Arabidopsis thaliana MO2 Monooxygenase 2

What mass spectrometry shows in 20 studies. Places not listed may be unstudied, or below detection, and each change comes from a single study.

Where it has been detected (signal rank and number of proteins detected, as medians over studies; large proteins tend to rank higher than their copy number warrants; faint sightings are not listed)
- root	#1200 of 5700 (6 studies, 520 to 1800)
- shoot	#1300 of 6100 (2 studies, 610 to 2100)
- cultured cells	#2200 of 5100 (2 studies, 1900 to 2400)
- leaf epidermis (Arabidopsis thaliana with Fusarium graminearum)	#2200 of 3600 (1 study)
- whole plant	#3500 of 5600 (4 studies, 2500 to 6800)
- seed	#4500 of 7800 (1 study)

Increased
- ciaf1-1 mutant vs wild type Col-0, in leaves of mature rosette of Arabidopsis thaliana: 2-fold (n=2)
- imbibed (48 h) vs freshly harvested seeds, polysomal fraction, in seeds of Arabidopsis thaliana accession Col-0: 5.8-fold (n=3)
- imbibed (48 h) vs after-ripened seeds, monosomal fraction, in seeds of Arabidopsis thaliana accession Cvi-0: 4.4-fold (n=3)
- 150 mM NaCl for 2 days vs untreated, in Col-0, in seedlings of Arabidopsis thaliana Col-0: 2.7-fold (n=3)
- snap33-1 mutant vs wild type, in 12-day-old Arabidopsis thaliana seedlings: 1.6-fold (n=3)
- var1-1 mutant vs wild type, under cold stress at 12 °C, in whole Arabidopsis thaliana plants: 4.2-fold (n=3)
- proUBQ10::sfGFP-MfnG (OMY-producing) vs wild type, in shoots of 14-day-old Arabidopsis thaliana seedlings grown on MS Gelzan plates: 2.2-fold (n=3)
- nitrogen starvation vs control with nitrogen, in Arabidopsis thaliana Col-0 plants: 2.6-fold (n=4)
- carbon starvation vs control with carbon, in atg5 knockout, in Arabidopsis thaliana plants: 3.4-fold (n=4)
- nitrogen starvation vs control with nitrogen, in atg5 knockout, in Arabidopsis thaliana plants: 2.9-fold (n=4)
- nitrogen starvation vs control with nitrogen, in atg7 knockout, in Arabidopsis thaliana plants: 2.7-fold (n=4)
- nitrogen starvation vs control with nitrogen, in atg8 nine-gene mutant, in Arabidopsis thaliana plants: 2.7-fold (n=4)

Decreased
- phosphate vs phosphate-starved, in Arabidopsis thaliana suspension cell cultures: 2-fold (n=4)
- phosphite vs phosphate-starved, in Arabidopsis thaliana suspension cell cultures: 1.5-fold (n=4)
- 10 mM KNO3 vs 1 mM KNO3, in nlp7 mutant, in roots of 11-day-old Arabidopsis thaliana seedlings: 1.6-fold (n=4)
- 10 mM KNO3 vs 1 mM KNO3, in anac mutant, in roots of 11-day-old Arabidopsis thaliana seedlings: 1.8-fold (n=3)

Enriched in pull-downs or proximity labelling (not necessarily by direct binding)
- AHA-labelled click enrichment vs no-AHA control, in click-enriched newly synthesized proteins from Arabidopsis thaliana seedlings: 2.2-fold (n=4)